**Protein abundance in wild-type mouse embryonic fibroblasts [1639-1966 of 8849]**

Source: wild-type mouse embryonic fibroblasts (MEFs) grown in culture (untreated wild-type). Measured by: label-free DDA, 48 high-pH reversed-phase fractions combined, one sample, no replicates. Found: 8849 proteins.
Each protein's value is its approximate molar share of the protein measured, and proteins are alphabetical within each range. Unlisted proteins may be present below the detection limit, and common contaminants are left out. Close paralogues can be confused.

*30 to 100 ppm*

| gene name | accession | protein name |
| --- | --- | --- |
| Abcd3 | P55096 | ATP-binding cassette sub-family D member 3 |
| Abhd14b | Q8VCR7 | Putative protein-lysine deacylase ABHD14B |
| Acot13 | Q9CQR4 | Acyl-coenzyme A thioesterase 13 |
| Acox1 | Q9R0H0 | Peroxisomal acyl-coenzyme A oxidase 1 |
| Acsl1 | P41216 | Long-chain-fatty-acid--CoA ligase 1 |
| Adprh | P54923 | ADP-ribosylhydrolase ARH1 |
| Ak3 | Q9WTP7 | GTP:AMP phosphotransferase AK3, mitochondrial |
| Ak4 | Q9WUR9 | Adenylate kinase 4, mitochondrial |
| Aldh1l2 | Q8K009 | Mitochondrial 10-formyltetrahydrofolate dehydrogenase |
| Alg2 | Q9DBE8 | Alpha-1,3/1,6-mannosyltransferase ALG2 |
| Ap1g1 | P22892 | AP-1 complex subunit gamma-1 |
| Ap1m1 | P35585 | AP-1 complex subunit mu-1 |
| Ap3m1 | Q9JKC8 | AP-3 complex subunit mu-1 |
| Apoo | Q9DCZ4 | MICOS complex subunit Mic26 |
| App | P12023 | Amyloid-beta precursor protein |
| Arhgef1 | Q61210 | Rho guanine nucleotide exchange factor 1 |
| Armc1 | Q9D7A8 | Armadillo repeat-containing protein 1 |
| Arpc1a | Q9R0Q6 | Actin-related protein 2/3 complex subunit 1A |
| Atg12 | Q9CQY1 | Ubiquitin-like protein ATG12 |
| Atp13a1 | Q9EPE9 | Endoplasmic reticulum transmembrane helix translocase |
| Atp5if1 | O35143 | ATPase inhibitor, mitochondrial |
| Atp6v1h | Q8BVE3 | V-type proton ATPase subunit H |
| B3glct | Q8BHT6 | Beta-1,3-glucosyltransferase |
| Blmh | Q8R016 | Bleomycin hydrolase |
| Bnip1 | Q6QD59 | Vesicle transport protein SEC20 |
| Bst2 | Q8R2Q8 | Bone marrow stromal antigen 2 |
| C1qtnf5 | Q8K479 | Complement C1q tumor necrosis factor-related protein 5 |
| Camk1 | Q91YS8 | Calcium/calmodulin-dependent protein kinase type 1 |
| Capn1 | O35350 | Calpain-1 catalytic subunit |
| Cars1 | Q9ER72 | Cysteine--tRNA ligase, cytoplasmic |
| Cbr3 | Q8K354 | Carbonyl reductase [NADPH] 3 |
| Cd59a | O55186 | CD59A glycoprotein |
| Cdc16 | Q8R349 | Cell division cycle protein 16 homolog |
| Cdc5l | Q6A068 | Cell division cycle 5-like protein |
| Cdh13 | Q9WTR5 | Cadherin-13 |
| Cdv3 | Q4VAA2 | Protein CDV3 |
| Cemip | Q8BI06 | Cell migration-inducing and hyaluronan-binding protein |
| Cers6 | Q8C172 | Ceramide synthase 6 |
| Chid1 | Q922Q9 | Chitinase domain-containing protein 1 |
| Chmp3 | Q9CQ10 | Charged multivesicular body protein 3 |
| Chmp5 | Q9D7S9 | Charged multivesicular body protein 5 |
| Chtop | Q9CY57 | Chromatin target of PRMT1 protein |
| Clns1a | Q61189 | Methylosome subunit pICln |
| Clptm1 | Q8VBZ3 | Putative lipid scramblase CLPTM1 |
| Colec12 | Q8K4Q8 | Collectin-12 |
| Commd2 | Q8BXC6 | COMM domain-containing protein 2 |
| Commd7 | Q8BG94 | COMM domain-containing protein 7 |
| Cops8 | Q8VBV7 | COP9 signalosome complex subunit 8 |
| Cpne2 | P59108 | Copine-2 |
| Csf1 | P07141 | Macrophage colony-stimulating factor 1 |
| Csk | P41241 | Tyrosine-protein kinase CSK |
| Csrp2 | P97314 | Cysteine and glycine-rich protein 2 |
| Cstf1 | Q99LC2 | Cleavage stimulation factor subunit 1 |
| Ctss | O70370 | Cathepsin S |
| Cxcl12 | P40224 | Stromal cell-derived factor 1 |
| Cyrib | Q921M7 | CYFIP-related Rac1 interactor B |
| Czib | Q8BHG2 | CXXC motif containing zinc binding protein |
| Dag1 | Q62165 | Dystroglycan 1 |
| Denr | Q9CQJ6 | Density-regulated protein |
| Dhfr | P00375 | Dihydrofolate reductase |
| Dhrs7b | Q99J47 | Dehydrogenase/reductase SDR family member 7B |
| Dkc1 | Q9ESX5 | H/ACA ribonucleoprotein complex subunit DKC1 |
| Dlg1 | Q811D0 | Disks large homolog 1 |
| Dnajb1 | Q9QYJ3 | DnaJ homolog subfamily B member 1 |
| Dnajc7 | Q9QYI3 | DnaJ homolog subfamily C member 7 |
| Dpp3 | Q99KK7 | Dipeptidyl peptidase 3 |
| Dpp7 | Q9ET22 | Dipeptidyl peptidase 2 |
| Dpy19l1 | A6X919 | Protein C-mannosyl-transferase DPY19L1 |
| Dync1li2 | Q6PDL0 | Cytoplasmic dynein 1 light intermediate chain 2 |
| Dynlt1 | P51807 | Dynein light chain Tctex-type 1 |
| Eci2 | Q9WUR2 | Enoyl-CoA delta isomerase 2 |
| Ecpas | Q6PDI5 | Proteasome adapter and scaffold protein ECM29 |
| Edc4 | Q3UJB9 | Enhancer of mRNA-decapping protein 4 |
| Eea1 | Q8BL66 | Early endosome antigen 1 |
| Eif2a | Q8BJW6 | Eukaryotic translation initiation factor 2A |
| Eif4b | Q8BGD9 | Eukaryotic translation initiation factor 4B |
| Eif4e2 | Q8BMB3 | Eukaryotic translation initiation factor 4E type 2 |
| Eif4g2 | Q62448 | Eukaryotic translation initiation factor 4 gamma 2 |
| Eif5b | Q05D44 | Eukaryotic translation initiation factor 5B |
| Emc6 | Q9CQW0 | ER membrane protein complex subunit 6 |
| Emilin1 | Q99K41 | EMILIN-1 |
| Enah | Q03173 | Protein enabled homolog |
| Enpp1 | P06802 | Ectonucleotide pyrophosphatase/phosphodiesterase family member 1 |
| Erap1 | Q9EQH2 | Endoplasmic reticulum aminopeptidase 1 |
| Erg28 | Q9ERY9 | Ergosterol biosynthetic protein 28 homolog |
| Ergic3 | Q9CQE7 | Endoplasmic reticulum-Golgi intermediate compartment protein 3 |
| Fads3 | Q9JJE7 | Fatty acid desaturase 3 |
| Fam114a1 | Q9D281 | Protein Noxp20 |
| FAM120A | Q6A0A9 | Constitutive coactivator of PPAR-gamma-like protein 1 |
| Fam3c | Q91VU0 | Protein FAM3C |
| Fam53c | Q8BXQ8 | Protein FAM53C |
| Fbln5 | Q9WVH9 | Fibulin-5 |
| Fdps | Q920E5 | Farnesyl pyrophosphate synthase |
| Filip1l | Q6P6L0 | Filamin A-interacting protein 1-like |
| Fkbp14 | P59024 | Peptidyl-prolyl cis-trans isomerase FKBP14 |
| Fkbp8 | O35465 | Peptidyl-prolyl cis-trans isomerase FKBP8 |
| Fmr1 | P35922 | Fragile X messenger ribonucleoprotein 1 |
| Gabarapl2 | P60521 | Gamma-aminobutyric acid receptor-associated protein-like 2 |
| Gfm1 | Q8K0D5 | Elongation factor G, mitochondrial |
| Gfus | P23591 | GDP-L-fucose synthase |
| Gnai3 | Q9DC51 | Guanine nucleotide-binding protein G(i) subunit alpha-3 |
| Gng5 | Q80SZ7 | Guanine nucleotide-binding protein G(I)/G(S)/G(O) subunit gamma-5 |
| Gpc4 | P51655 | Glypican-4 |
| Gprc5a | Q8BHL4 | Retinoic acid-induced protein 3 |
| Gsk3b | Q9WV60 | Glycogen synthase kinase-3 beta |
| Gss | P51855 | Glutathione synthetase |
| Gstm1 | P10649 | Glutathione S-transferase Mu 1 |
| Gtf2i | Q9ESZ8 | General transcription factor II-I |
| Hccs | P53702 | Holocytochrome c-type synthase |
| Hdhd2 | Q3UGR5 | Haloacid dehalogenase-like hydrolase domain-containing protein 2 |
| Hgs | Q99LI8 | Hepatocyte growth factor-regulated tyrosine kinase substrate |
| Hmgcs1 | Q8JZK9 | Hydroxymethylglutaryl-CoA synthase, cytoplasmic |
| Hnrnph2 | P70333 | Heterogeneous nuclear ribonucleoprotein H2 |
| Hs2st1 | Q8R3H7 | Heparan sulfate 2-O-sulfotransferase 1 |
| Hspb8 | Q9JK92 | Heat shock protein beta-8 |
| Hspbp1 | Q99P31 | Hsp70-binding protein 1 |
| Hypk | Q9CR41 | Huntingtin-interacting protein K |
| Icam1 | P13597 | Intercellular adhesion molecule 1 |
| Ifitm2 | Q99J93 | Interferon-induced transmembrane protein 2 |
| Igf2r | Q07113 | Cation-independent mannose-6-phosphate receptor |
| Igfbp7 | Q61581 | Insulin-like growth factor-binding protein 7 |
| Inf2 | Q0GNC1 | Inverted formin-2 |
| Ipo9 | Q91YE6 | Importin-9 |
| Ist1 | Q9CX00 | IST1 homolog |
| Itgb5 | O70309 | Integrin beta-5 |
| Itm2b | O89051 | Integral membrane protein 2B |
| Ivd | Q9JHI5 | Isovaleryl-CoA dehydrogenase, mitochondrial |
| Kank2 | Q8BX02 | KN motif and ankyrin repeat domain-containing protein 2 |
| Kif2a | P28740 | Kinesin-like protein KIF2A |
| Klc2 | O88448 | Kinesin light chain 2 |
| Kpna4 | O35343 | Importin subunit alpha-3 |
| Lactb | Q9EP89 | Serine beta-lactamase-like protein LACTB, mitochondrial |
| Lamc1 | P02468 | Laminin subunit gamma-1 |
| Lbr | Q3U9G9 | Delta(14)-sterol reductase LBR |
| Lmod1 | Q8BVA4 | Leiomodin-1 |
| Loxl1 | P97873 | Lysyl oxidase homolog 1 |
| Lrrc47 | Q505F5 | Leucine-rich repeat-containing protein 47 |
| Lrrfip1 | Q3UZ39 | Leucine-rich repeat flightless-interacting protein 1 |
| Macrod1 | Q922B1 | ADP-ribose glycohydrolase MACROD1 |
| Mad2l1 | Q9Z1B5 | Mitotic spindle assembly checkpoint protein MAD2A |
| Man2a1 | P27046 | Alpha-mannosidase 2 |
| Map2k3 | O09110 | Dual specificity mitogen-activated protein kinase kinase 3 |
| Map2k4 | P47809 | Dual specificity mitogen-activated protein kinase kinase 4 |
| Me1 | P06801 | NADP-dependent malic enzyme |
| Me2 | Q99KE1 | NAD-dependent malic enzyme, mitochondrial |
| Mecr | Q9DCS3 | Enoyl-[acyl-carrier-protein] reductase, mitochondrial |
| Metap1 | Q8BP48 | Methionine aminopeptidase 1 |
| Mfap2 | P55002 | Microfibrillar-associated protein 2 |
| Mgat1 | P27808 | Alpha-1,3-mannosyl-glycoprotein 2-beta-N-acetylglucosaminyltransferase |
| Mob1a | Q921Y0 | MOB kinase activator 1A |
| Mob4 | Q6PEB6 | MOB-like protein phocein |
| Mogs | Q80UM7 | Mannosyl-oligosaccharide glucosidase |
| Mpp1 | P70290 | 55 kDa erythrocyte membrane protein |
| Mtdh | Q80WJ7 | Protein LYRIC |
| Mthfd2 | P18155 | Bifunctional methylenetetrahydrofolate dehydrogenase/cyclohydrolase, mitochondrial |
| Myef2 | Q8C854 | Myelin expression factor 2 |
| Myg1 | Q9JK81 | MYG1 exonuclease |
| Myo6 | Q64331 | Unconventional myosin-VI |
| Nae1 | Q8VBW6 | NEDD8-activating enzyme E1 regulatory subunit |
| Nagk | Q9QZ08 | N-acetyl-D-glucosamine kinase |
| Nampt | Q99KQ4 | Nicotinamide phosphoribosyltransferase |
| Napg | Q9CWZ7 | Gamma-soluble NSF attachment protein |
| Nasp | Q99MD9 | Nuclear autoantigenic sperm protein |
| Ncam1 | P13595 | Neural cell adhesion molecule 1 |
| Ncbp1 | Q3UYV9 | Nuclear cap-binding protein subunit 1 |
| Ndrg1 | Q62433 | Protein NDRG1 |
| Ndrg3 | Q9QYF9 | Protein NDRG3 |
| Ndufa11 | Q9D8B4 | NADH dehydrogenase [ubiquinone] 1 alpha subcomplex subunit 11 |
| Ndufab1 | Q9CR21 | Acyl carrier protein, mitochondrial |
| Ndufb8 | Q9D6J5 | NADH dehydrogenase [ubiquinone] 1 beta subcomplex subunit 8, mitochondrial |
| Nek7 | Q9ES74 | Serine/threonine-protein kinase Nek7 |
| Nenf | Q9CQ45 | Neudesin |
| Nfu1 | Q9QZ23 | NFU1 iron-sulfur cluster scaffold homolog, mitochondrial |
| Niban1 | Q3UW53 | Protein Niban 1 |
| Nid1 | P10493 | Nidogen-1 |
| Nipsnap3b | Q9CQE1 | Protein NipSnap homolog 3B |
| Nrbp1 | Q99J45 | Nuclear receptor-binding protein |
| Ntmt1 | Q8R2U4 | N-terminal Xaa-Pro-Lys N-methyltransferase 1 |
| Nup37 | Q9CWU9 | Nucleoporin Nup37 |
| Nup43 | P59235 | Nucleoporin Nup43 |
| Nup93 | Q8BJ71 | Nuclear pore complex protein Nup93 |
| Odr4 | Q4PJX1 | Protein odr-4 homolog |
| Ogt | Q8CGY8 | UDP-N-acetylglucosamine--peptide N-acetylglucosaminyltransferase 110 kDa subunit |
| Pafah1b3 | Q61205 | Platelet-activating factor acetylhydrolase IB subunit alpha1 |
| Pam16 | Q9CQV1 | Mitochondrial import inner membrane translocase subunit TIM16 |
| Pc | Q05920 | Pyruvate carboxylase, mitochondrial |
| Pcnp | Q6P8I4 | PEST proteolytic signal-containing nuclear protein |
| Pcyox1l | Q8C7K6 | Prenylcysteine oxidase 1-like |
| Pdcl3 | Q8BVF2 | Phosducin-like protein 3 |
| Pdgfrb | P05622 | Platelet-derived growth factor receptor beta |
| Pdk3 | Q922H2 | [Pyruvate dehydrogenase (acetyl-transferring)] kinase isozyme 3, mitochondrial |
| Pdxdc1 | Q99K01 | Pyridoxal-dependent decarboxylase domain-containing protein 1 |
| Pex3 | Q9QXY9 | Peroxisomal biogenesis factor 3 |
| Pgp | Q8CHP8 | Glycerol-3-phosphate phosphatase |
| Phpt1 | Q9DAK9 | 14 kDa phosphohistidine phosphatase |
| Pigs | Q6PD26 | GPI-anchor transamidase component PIGS |
| Pip4k2b | Q80XI4 | Phosphatidylinositol 5-phosphate 4-kinase type-2 beta |
| Plin3 | Q9DBG5 | Perilipin-3 |
| Plod2 | Q9R0B9 | Procollagen-lysine,2-oxoglutarate 5-dioxygenase 2 |
| Plxnb2 | B2RXS4 | Plexin-B2 |
| Pmm2 | Q9Z2M7 | Phosphomannomutase 2 |
| Pmpcb | Q9CXT8 | Mitochondrial-processing peptidase subunit beta |
| Poldip2 | Q91VA6 | Polymerase delta-interacting protein 2 |
| Pole3 | Q9JKP7 | DNA polymerase epsilon subunit 3 |
| Polr2b | Q8CFI7 | DNA-directed RNA polymerase II subunit RPB2 |
| Polr2e | Q80UW8 | DNA-directed RNA polymerases I, II, and III subunit RPABC1 |
| Polr2h | Q923G2 | DNA-directed RNA polymerases I, II, and III subunit RPABC3 |
| Ppie | Q9QZH3 | Peptidyl-prolyl cis-trans isomerase E |
| Ppm1g | Q61074 | Protein phosphatase 1G |
| Ppp1r12a | Q9DBR7 | Protein phosphatase 1 regulatory subunit 12A |
| Ppp2r5c | Q60996 | Serine/threonine-protein phosphatase 2A 56 kDa regulatory subunit gamma isoform |
| Ppp3r1 | Q63810 | Calcineurin subunit B type 1 |
| Ppp5c | Q60676 | Serine/threonine-protein phosphatase 5 |
| Ppp6c | Q9CQR6 | Serine/threonine-protein phosphatase 6 catalytic subunit |
| Prcp | Q7TMR0 | Lysosomal Pro-X carboxypeptidase |
| Preb | Q9WUQ2 | Guanine nucleotide-exchange factor SEC12 |
| Prkag1 | O54950 | 5'-AMP-activated protein kinase subunit gamma-1 |
| Prkar2b | P31324 | cAMP-dependent protein kinase type II-beta regulatory subunit |
| Prmt5 | Q8CIG8 | Protein arginine N-methyltransferase 5 |
| Prpf4 | Q9DAW6 | U4/U6 small nuclear ribonucleoprotein Prp4 |
| Prps2 | Q9CS42 | Ribose-phosphate pyrophosphokinase 2 |
| Prrc1 | Q3UPH1 | Protein PRRC1 |
| Ptgr1 | Q91YR9 | Prostaglandin reductase 1 |
| Ptk7 | Q8BKG3 | Inactive tyrosine-protein kinase 7 |
| Ptpn1 | P35821 | Tyrosine-protein phosphatase non-receptor type 1 |
| Puf60 | Q3UEB3 | Poly(U)-binding-splicing factor PUF60 |
| Q8WUR0 | Q8WUR0 | Protein C19orf12 homolog |
| Q91V76 | Q91V76 | Ester hydrolase C11orf54 homolog |
| Rab23 | P35288 | Ras-related protein Rab-23 |
| Rab34 | Q64008 | Ras-related protein Rab-34 |
| Rab5a | Q9CQD1 | Ras-related protein Rab-5A |
| Rab5b | P61021 | Ras-related protein Rab-5B |
| Rab8b | P61028 | Ras-related protein Rab-8B |
| Rabac1 | Q9Z0S9 | Prenylated Rab acceptor protein 1 |
| Rap1a | P62835 | Ras-related protein Rap-1A |
| Rassf8 | Q8CJ96 | Ras association domain-containing protein 8 |
| Rbfox2/Rbfox1 | Q8BP71 | RNA binding protein fox-1 homolog 2 |
| Rbm25 | B2RY56 | RNA-binding protein 25 |
| Rbm4 | Q8C7Q4 | RNA-binding protein 4 |
| Rbms1 | Q91W59 | RNA-binding motif, single-stranded-interacting protein 1 |
| Rbms2 | Q8VC70 | RNA-binding motif, single-stranded-interacting protein 2 |
| Rdx | P26043 | Radixin |
| Reep5 | Q60870 | Receptor expression-enhancing protein 5 |
| Rfc5 | Q9D0F6 | Replication factor C subunit 5 |
| Rnf13 | O54965 | E3 ubiquitin-protein ligase RNF13 |
| Rnf2 | Q9CQJ4 | E3 ubiquitin-protein ligase RING2 |
| Rpa1 | Q8VEE4 | Replication protein A 70 kDa DNA-binding subunit |
| Rpe | Q8VEE0 | Ribulose-phosphate 3-epimerase |
| Rpf2 | Q9JJ80 | Ribosome production factor 2 homolog |
| Rpl22l1 | Q9D7S7 | Ribosomal protein eL22-like 1 |
| Rpl29 | P47915 | Large ribosomal subunit protein eL29 |
| Rprd1b | Q9CSU0 | Regulation of nuclear pre-mRNA domain-containing protein 1B |
| Rps6ka3 | P18654 | Ribosomal protein S6 kinase alpha-3 |
| Rsl1d1 | Q8BVY0 | Ribosomal L1 domain-containing protein 1 |
| RtcA | Q9D7H3 | RNA 3'-terminal phosphate cyclase |
| Scamp2 | Q9ERN0 | Secretory carrier-associated membrane protein 2 |
| Sdf4 | Q61112 | 45 kDa calcium-binding protein |
| Sec23ip | Q6NZC7 | SEC23-interacting protein |
| Sec62 | Q8BU14 | Translocation protein SEC62 |
| Selenof | Q9ERR7 | Selenoprotein F |
| Sh3glb2 | Q8R3V5 | Endophilin-B2 |
| Shmt1 | P50431 | Serine hydroxymethyltransferase, cytosolic |
| Skic8 | Q9ERF3 | Superkiller complex protein 8 |
| Slc25a20 | Q9Z2Z6 | Mitochondrial carnitine/acylcarnitine carrier protein |
| Slc30a7 | Q9JKN1 | Zinc transporter 7 |
| Slc35b1 | P97858 | Solute carrier family 35 member B1 |
| Slc44a2 | Q8BY89 | Choline transporter-like protein 2 |
| Slirp | Q9D8T7 | SRA stem-loop-interacting RNA-binding protein, mitochondrial |
| Smap1 | Q91VZ6 | Stromal membrane-associated protein 1 |
| Smarce1 | O54941 | SWI/SNF-related matrix-associated actin-dependent regulator of chromatin subfamily E member 1 |
| Smc1a | Q9CU62 | Structural maintenance of chromosomes protein 1A |
| Smc3 | Q9CW03 | Structural maintenance of chromosomes protein 3 |
| Smu1 | Q3UKJ7 | WD40 repeat-containing protein SMU1 |
| Snrnp70 | Q62376 | U1 small nuclear ribonucleoprotein 70 kDa |
| Sntb2 | Q61235 | Beta-2-syntrophin |
| Snw1 | Q9CSN1 | SNW domain-containing protein 1 |
| Snx12 | O70493 | Sorting nexin-12 |
| Snx7 | Q9CY18 | Sorting nexin-7 |
| Sptlc2 | P97363 | Serine palmitoyltransferase 2 |
| Src | P05480 | Proto-oncogene tyrosine-protein kinase Src |
| Srrt | Q99MR6 | Serrate RNA effector molecule homolog |
| Ssbp1 | Q9CYR0 | Single-stranded DNA-binding protein, mitochondrial |
| Stmn2 | P55821 | Stathmin-2 |
| Strn3 | Q9ERG2 | Striatin-3 |
| Stt3b | Q3TDQ1 | Dolichyl-diphosphooligosaccharide--protein glycosyltransferase subunit STT3B |
| Stx7 | O70439 | Syntaxin-7 |
| Stx8 | O88983 | Syntaxin-8 |
| Suclg2 | Q9Z2I8 | Succinate--CoA ligase [GDP-forming] subunit beta, mitochondrial |
| Sumf2 | Q8BPG6 | Inactive C-alpha-formylglycine-generating enzyme 2 |
| Sumo1 | P63166 | Small ubiquitin-related modifier 1 |
| Swap70 | Q6A028 | Switch-associated protein 70 |
| Sypl1 | O09117 | Synaptophysin-like protein 1 |
| Tbcb | Q9D1E6 | Tubulin-folding cofactor B |
| Tbl2 | Q9R099 | Transducin beta-like protein 2 |
| Tcerg1 | Q8CGF7 | Transcription elongation regulator 1 |
| Thop1 | Q8C1A5 | Thimet oligopeptidase |
| Thrap3 | Q569Z6 | Thyroid hormone receptor-associated protein 3 |
| Timm44 | O35857 | Mitochondrial import inner membrane translocase subunit TIM44 |
| Timm50 | Q9D880 | Mitochondrial import inner membrane translocase subunit TIM50 |
| Timp2 | P25785 | Metalloproteinase inhibitor 2 |
| Tmem126a | Q9D8Y1 | Transmembrane protein 126A |
| Tmtc3 | Q8BRH0 | Protein O-mannosyl-transferase TMTC3 |
| Tns3 | Q5SSZ5 | Tensin-3 |
| Tollip | Q9QZ06 | Toll-interacting protein |
| Tomm22 | Q9CPQ3 | Mitochondrial import receptor subunit TOM22 homolog |
| Tomm34 | Q9CYG7 | Mitochondrial import receptor subunit TOM34 |
| Top2b | Q64511 | DNA topoisomerase 2-beta |
| Tpr | F6ZDS4 | Nucleoprotein TPR |
| Tra2a | Q6PFR5 | Transformer-2 protein homolog alpha |
| Tram1 | Q91V04 | Translocating chain-associated membrane protein 1 |
| Trappc5 | Q9CQA1 | Trafficking protein particle complex subunit 5 |
| Ttc9c | Q810A3 | Tetratricopeptide repeat protein 9C |
| Ttll12 | Q3UDE2 | Tubulin--tyrosine ligase-like protein 12 |
| Twsg1 | Q9EP52 | Twisted gastrulation protein homolog 1 |
| Uba3 | Q8C878 | NEDD8-activating enzyme E1 catalytic subunit |
| Ube2c | Q9D1C1 | Ubiquitin-conjugating enzyme E2 C |
| Ube2h | P62257 | Ubiquitin-conjugating enzyme E2 H |
| Ubxn1 | Q922Y1 | UBX domain-containing protein 1 |
| Ufc1 | Q9CR09 | Ubiquitin-fold modifier-conjugating enzyme 1 |
| Ugt1a7 | Q6ZQM8 | UDP-glucuronosyltransferase 1A7 |
| Vti1b | O88384 | Vesicle transport through interaction with t-SNAREs homolog 1B |
| Wasf2 | Q8BH43 | Actin-binding protein WASF2 |
| Wdr12 | Q9JJA4 | Ribosome biogenesis protein WDR12 |
| Wdr18 | Q4VBE8 | WD repeat-containing protein 18 |
| Wdr82 | Q8BFQ4 | WD repeat-containing protein 82 |
| Wipi2 | Q80W47 | WD repeat domain phosphoinositide-interacting protein 2 |
| Ythdf3 | Q8BYK6 | YTH domain-containing family protein 3 |
| Znf326 | O88291 | DBIRD complex subunit ZNF326 |